# Hexb (Beta-hexosaminidase subunit beta), Mus musculus (entries 1 to 256 of 512)

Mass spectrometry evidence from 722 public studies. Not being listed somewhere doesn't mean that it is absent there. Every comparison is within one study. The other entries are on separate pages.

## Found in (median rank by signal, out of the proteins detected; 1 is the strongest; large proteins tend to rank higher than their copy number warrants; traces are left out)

peritoneal mast cells — #9 of 4700 (1 study)
cultured microglia — #32 of 7000 (1 study)
microglia — #42 of 6000 (9 studies, middle half 38 to 63)
mast cells — #53 of 6600 (1 study)
cerebrospinal fluid — #36 of 900 (8 studies, middle half 26 to 40)
tear fluid — #50 of 1300 (2 studies, 42 to 57)
spinal cord macrophages — #160 of 8400 (1 study)
splenic red pulp macrophages — #140 of 6400 (1 study)
bone marrow-derived dendritic cells (Mus musculus with Murine coronavirus) — #100 of 2600 (1 study)
reprogrammed hepatocytes — #130 of 3800 (1 study)
liver sinusoidal endothelial cells — #180 of 6500 (1 study)
preosteoclasts — #180 of 5600 (1 study)
podocytes — #220 of 7400 (1 study)
dorsal root ganglion macrophages — #110 of 1900 (1 study)
Th17 cells — #200 of 6000 (1 study)
macrophages — #220 of 5500 (2 studies, 77 to 360)
brain interstitial fluid — #67 of 510 (1 study)
saliva — #160 of 2700 (1 study)
urine — #82 of 600 (6 studies, 34 to 110)
peritoneal exudate cells — #230 of 4700 (1 study)
lung neutrophils — #220 of 4000 (2 studies, 220 to 230)
astrocytes — #360 of 6800 (2 studies, 93 to 620)
sublingual gland — #270 of 3900 (1 study)
inhibitory forebrain neurons — #280 of 3800 (1 study)
Hoxb8-derived neutrophils — #290 of 3900 (1 study)
forebrain — #410 of 7600 (1 study)
forearm bone — #380 of 6400 (1 study)
cortical GFP-negative cells — #300 of 3900 (2 studies, 170 to 440)
bone marrow neutrophils — #300 of 3700 (4 studies, 190 to 470)
calvaria — #340 of 4600 (1 study)
osteoclasts — #300 of 3400 (1 study)
pelvis — #420 of 6100 (1 study)
distal colon — #410 of 6000 (1 study)
bone marrow inflammatory monocytes — #450 of 6700 (1 study)
bone marrow-derived macrophages — #330 of 3600 (13 studies, middle half 180 to 360)
bone marrow-derived dendritic cells — #300 of 2900 (2 studies, 89 to 520)
liver endothelial cells — #370 of 4100 (1 study)
peritoneal macrophages — #480 of 6800 (1 study)
lacrimal gland — #230 of 1500 (1 study)
hepatoma cells — #570 of 8600 (1 study)
lineage-negative bone marrow cells — #390 of 4000 (1 study)
alveolar macrophages — #400 of 4000 (1 study)
bone marrow myeloid cells — #110 of 300 (1 study)
ear dermis — #290 of 2000 (1 study)
blood basophils — #400 of 3700 (1 study)
Hoxb8-derived macrophages — #480 of 5100 (2 studies, 310 to 650)
pancreatic ductal adenocarcinoma xenograft (Homo sapiens with Mus musculus) — #360 of 2800 (1 study)
femur — #420 of 3700 (2 studies, 390 to 450)
spleen — #550 of 6300 (12 studies, middle half 460 to 850)
bone marrow-derived macrophages (Mus musculus with Mycobacterium avium) — #330 of 2100 (1 study)
monocytic MDSCs — #320 of 1900 (1 study)
spleen T cells — #440 of 3300 (1 study)
bone marrow — #400 of 2600 (5 studies, 270 to 640)
hippocampal CA pyramidal cell layer — #490 of 3800 (1 study)
RAW264.7 cells — #500 of 3800 (6 studies, 78 to 1000)
intestine — #640 of 6000 (4 studies, 360 to 1200)
MIN6 cells — #630 of 5600 (2 studies, 530 to 730)
colon enterocytes — #330 of 1500 (1 study)
small intestine epithelium — #560 of 4200 (2 studies, 400 to 720)
thalamus — #830 of 8800 (1 study)
visceral adipose tissue — #710 of 6300 (2 studies, 700 to 730)
immortalized macrophages — #540 of 3400 (2 studies, 240 to 830)
AML cells — #690 of 5600 (1 study)
sperm — #600 of 4200 (3 studies, 540 to 2000)
cortical astrocytes — #770 of 6500 (1 study)
blood myeloid cells — #760 of 6000 (1 study)
lymph node fibroblastic reticular cells — #520 of 2800 (1 study)
colon epithelial cells — #750 of 5800 (4 studies, 440 to 1300)
γδT17 cells — #770 of 6100 (1 study)
dentate gyrus granule cell layer — #610 of 3700 (1 study)
immortalized bone marrow-derived macrophages — #660 of 4400 (5 studies, 550 to 680)
neuroblastoma tumor — #910 of 8200 (2 studies, 620 to 1200)
back skin dermis — #440 of 1900 (1 study)
induced regulatory T cells — #650 of 3800 (1 study)
jejunum — #780 of 5400 (3 studies, 310 to 2400)
submandibular gland — #660 of 3900 (1 study)
intestinal epithelial cells — #910 of 7300 (1 study)
synovial fluid — #480 of 2000 (1 study)
kidney (Mus musculus with Mouse kidney parvovirus) — #500 of 2100 (1 study)
forebrain excitatory neurons — #750 of 4700 (1 study)
naive CD8+ T cells — #760 of 4700 (2 studies, 690 to 830)
large intestine — #940 of 7300 (1 study)
small intestine — #870 of 6000 (2 studies, 710 to 1000)
bone marrow monocytes — #720 of 4100 (1 study)
colon epithelium (Mus musculus with Citrobacter rodentium) — #900 of 6300 (1 study)
3T3-L1 adipocytes — #620 of 3000 (1 study)
skin fibroblasts — #830 of 5400 (1 study)
thymus — #1000 of 7800 (3 studies, 790 to 2000)
colon (Mus musculus with Citrobacter rodentium) — #820 of 4700 (1 study)
cortico-hippocampal neurons — #740 of 3800 (1 study)
gonadal white adipocytes — #1000 of 7600 (1 study)
IMG microglial cells — #1100 of 7700 (2 studies, 1000 to 1100)
MutuDC cells — #980 of 6400 (1 study)
BV-2 cells — #950 of 6000 (5 studies, 710 to 3200)
dorsal root ganglion — #1100 of 7900 (3 studies, 780 to 1600)
calvarial osteoblasts — #870 of 4800 (1 study)
spinal cord stem cell cultures — #880 of 4900 (1 study)
prefrontal cortex — #960 of 5600 (4 studies, 520 to 1400)
orthotopic ovarian tumor — #390 of 930 (1 study)
subcutaneous adipose tissue — #1000 of 6200 (2 studies, 960 to 1100)
cortical thymic epithelial cells — #710 of 2900 (1 study)
aortic arch — #540 of 1700 (1 study)
paw skin — #1100 of 6900 (2 studies)
RAW264.7 cells (Mus musculus with Streptococcus suis) — #740 of 2800 (1 study)
J774A.1 cells — #1100 of 5900 (1 study)
midbrain — #990 of 5100 (1 study)
T cells — #990 of 5100 (4 studies, 770 to 2200)
brain endothelial cells — #930 of 4300 (5 studies, 710 to 1800)
GT1-7 cells — #880 of 3700 (1 study)
dentate gyrus — #900 of 3800 (2 studies, 550 to 1200)
CD4+ T cells — #1200 of 6600 (8 studies, middle half 1100 to 1400)
colon absorptive progenitor cells — #600 of 1600 (1 study)
lung fibroblasts — #1200 of 7100 (1 study)
natural killer cells — #1000 of 4600 (2 studies, 860 to 1100)
suprachiasmatic nucleus — #580 of 1500 (1 study)
ascites — #580 of 1500 (2 studies, 570 to 590)
pluripotent stem cells — #1300 of 7000 (1 study)
pancreatic islets — #1200 of 5700 (6 studies, 680 to 1600)
T-cell blasts — #1000 of 4100 (1 study)
lung tumor — #1100 of 5000 (2 studies, 350 to 1900)
ileum — #980 of 3800 (2 studies, 860 to 1100)
nucleus pulposus — #1000 of 4300 (1 study)
N9 microglia — #1300 of 6300 (1 study)
EpH4 cells — #670 of 1800 (1 study)
striatum — #1200 of 5700 (7 studies, 760 to 2000)
CD8+ T cells — #1300 of 6600 (13 studies, middle half 1000 to 2400)
mammary xenograft tumor (Homo sapiens with Mus musculus) — #1400 of 8100 (1 study)
thoracic aorta — #1400 of 7900 (1 study)
spleen B cells — #1200 of 5900 (2 studies, 1100 to 1300)
C2C12 cells — #1300 of 6100 (2 studies, 910 to 1600)
cortex — #1100 of 4200 (3 studies, 180 to 1200)
sciatic nerve — #1200 of 5500 (6 studies, 620 to 1800)
leukemia stem cells — #1300 of 6100 (2 studies, 580 to 2100)
activated splenocytes — #1200 of 5000 (1 study)
bronchoalveolar lavage fluid — #760 of 1900 (2 studies, 440 to 1100)
colon — #1000 of 3400 (11 studies, middle half 720 to 1100)
ovary — #1500 of 6900 (2 studies, 1300 to 1600)
diaphragm — #1400 of 6100 (1 study)
lymph node T cells — #1500 of 7000 (1 study)
B cells — #1400 of 6000 (3 studies, 1200 to 1800)
corpus callosum — #1300 of 5100 (2 studies, 1100 to 1500)
kidney tubules — #1400 of 6100 (2 studies, 1200 to 1500)
brain — #1300 of 5000 (43 studies, middle half 960 to 1600)
blood serum — #570 of 950 (2 studies, 550 to 580)
forepaw — #1100 of 3500 (1 study)
skin — #950 of 2600 (4 studies, 760 to 1000)
blood plasma — #590 of 1000 (6 studies, 470 to 1300)
hippocampus — #1200 of 4300 (40 studies, middle half 1000 to 1500)
aorta — #1200 of 4400 (3 studies, 1100 to 2100)
CGR8 cells — #1400 of 6000 (1 study)
liver-recruited macrophages — #1300 of 4600 (1 study)
neural stem cells — #990 of 2700 (2 studies, 910 to 1100)
tenocytes — #1500 of 6200 (1 study)
cortical cultures — #1200 of 4200 (1 study)
kidney cortex — #810 of 1800 (1 study)
gastruloids — #1400 of 5000 (1 study)
proximal colon — #1500 of 5900 (1 study)
kidney — #1400 of 5200 (24 studies, middle half 1100 to 1800)
nucleus accumbens — #1200 of 3600 (2 studies)
hypothalamus — #1500 of 6200 (6 studies, 850 to 1900)
embryonic fibroblasts — #1500 of 5500 (22 studies, middle half 950 to 2300)
subcutaneous white adipose tissue — #1500 of 6100 (3 studies, 1400 to 1600)
peripheral nerve — #1100 of 2900 (1 study)
cortical cultures (Mus musculus with Human alphaherpesvirus 1) — #1300 of 4100 (1 study)
naive CD4+ T cells — #1200 of 3500 (4 studies, 1100 to 1400)
B16 cells — #1500 of 5600 (1 study)
frontal cortex — #1500 of 5400 (2 studies, 1100 to 1900)
pulmonary artery smooth muscle cells — #960 of 2200 (1 study)
cerebral cortex — #1400 of 5000 (13 studies, middle half 1000 to 1700)
cerebral microvessels — #980 of 2300 (1 study)
kidney glomerulus — #1900 of 8800 (1 study)
cytotoxic T cells — #1700 of 6600 (5 studies, 1300 to 3100)
C2C12 myotubes — #1300 of 3700 (4 studies, 950 to 1900)
pancreatic cancer cells — #1800 of 7100 (1 study)
blastocyst — #1400 of 4400 (3 studies, 840 to 3300)
Y1 cells — #1200 of 3400 (1 study)
epididymal white adipose tissue — #1500 of 4800 (5 studies, 410 to 2000)
MEF cells — #1600 of 5100 (1 study)
cecum — #1400 of 4200 (1 study)
gonadal adipose tissue — #1800 of 6400 (1 study)
adipose tissue — #1800 of 6500 (1 study)
embryonic stem cells — #1600 of 5000 (24 studies, middle half 1100 to 2100)
medial prefrontal cortex — #1100 of 2400 (1 study)
lung — #1700 of 6000 (16 studies, middle half 1000 to 2100)
back skin — #1400 of 3600 (1 study)
preMegE bone marrow progenitors — #1500 of 4200 (1 study)
cancer-associated fibroblasts — #1700 of 5500 (1 study)
hippocampal graft (Homo sapiens with Mus musculus) — #2000 of 7600 (1 study)
stomach — #2000 of 7700 (3 studies, 1600 to 2100)
glomeruli — #2300 of 9700 (1 study)
mixed forebrain culture — #1400 of 3300 (1 study)
fetal liver HSPCs — #1400 of 3800 (1 study)
cochlea — #840 of 1300 (1 study)
pericytes — #1700 of 5000 (1 study)
Th2 cells — #2000 of 7200 (2 studies)
intestinal organoids — #1600 of 4600 (3 studies, 870 to 1900)
hematopoietic progenitor cells — #1900 of 6600 (1 study)
olfactory bulb — #1500 of 3600 (3 studies, 1300 to 2300)
cerebellum — #1900 of 6000 (7 studies, 1600 to 3700)
hepatocytes — #2000 of 6600 (3 studies, 1500 to 3200)
intestinal crypts — #1500 of 3800 (2 studies, 1400 to 1600)
abscess interface (Mus musculus with Staphylococcus aureus) — #1100 of 2200 (1 study)
fibroblasts — #2000 of 6400 (2 studies, 730 to 3200)
Paneth cells — #1700 of 4600 (1 study)
spermatogonia — #1900 of 5900 (2 studies, 1300 to 2600)
brainstem — #1800 of 5000 (2 studies, 1700 to 1900)
lens — #1400 of 3100 (2 studies, 1300 to 1500)
ventral tegmental area — #1400 of 3200 (1 study)
NSC-34 cells — #2000 of 6300 (1 study)
mIMCD-3 cells — #1800 of 5100 (2 studies, 1200 to 2400)
liver — #1800 of 5200 (75 studies, middle half 1400 to 2200)
bEnd.3 cells — #1900 of 5300 (2 studies, 1600 to 2200)
Paneth cells (Mus musculus with Salmonella enterica) — #1700 of 4600 (1 study)
Neuro-2a cells — #2300 of 6900 (3 studies, 1100 to 3100)
reticulocytes — #1400 of 2500 (1 study)
kidney abscess (Mus musculus with Staphylococcus aureus) — #1300 of 2100 (1 study)
circle of Willis — #1800 of 4000 (1 study)
motor cortex — #1300 of 2100 (1 study)
testis — #2300 of 6600 (6 studies, 730 to 4600)
skeletal muscle — #1800 of 3800 (7 studies, 660 to 3500)
cecal submucosal edema — #1300 of 2100 (1 study)
cardiac outflow tract — #2300 of 6200 (1 study)
primary neurons — #2800 of 9200 (1 study)
tendon — #1600 of 3000 (2 studies, 1500 to 1800)
AML12 cells — #2300 of 5800 (2 studies, 1600 to 3000)
Ba/F3 cells — #2200 of 5300 (2 studies, 1300 to 3100)
renal proximal tubule cells — #1400 of 2000 (1 study)
blood progenitor cells — #2800 of 8300 (1 study)
muscle stem cells — #2400 of 5900 (2 studies, 2000 to 2700)
BMA3.1A7 cells — #2300 of 5500 (1 study)
LM3 cells — #2400 of 5800 (1 study)
superior mesenteric artery — #1600 of 2400 (1 study)
spinal cord — #1800 of 3400 (4 studies, 1100 to 2400)
granulosa cells — #1800 of 3200 (1 study)
prostate — #1800 of 3100 (2 studies, 1700 to 1900)
NCU10K cells — #2000 of 3600 (1 study)
cortical neurons — #2700 of 6500 (4 studies, 1000 to 3500)
heart — #2400 of 5100 (10 studies, middle half 1900 to 2800)
activated B cells — #3000 of 7800 (2 studies, 2200 to 3800)
hippocampal neurons — #2900 of 7300 (2 studies, 2200 to 3700)
brown adipose tissue — #2500 of 5300 (6 studies, 1500 to 3900)
embryo head — #3000 of 7400 (1 study)
morula — #2300 of 4300 (2 studies, 2100 to 2500)
alveolar type 2 cells — #2100 of 3700 (1 study)
right atrium — #2700 of 5500 (2 studies, 1900 to 3400)
left atrium — #2600 of 5300 (2 studies, 2000 to 3300)
ML-1 cells — #3100 of 7000 (1 study)
NIH-3T3 cells — #2800 of 5800 (4 studies, 1200 to 4500)
iKras PDAC cells — #2700 of 5100 (1 study)
preCFU-E bone marrow progenitors — #2500 of 4400 (1 study)
marginal zone B cells — #2600 of 4900 (1 study)
splenic marginal zone B cells — #2600 of 4900 (1 study)
soleus muscle — #2700 of 4900 (4 studies, 2500 to 3200)
small cell lung cancer cells — #2900 of 5700 (1 study)
muscle — #2300 of 3500 (1 study)
Hoxb8 progenitor cells — #2700 of 4800 (1 study)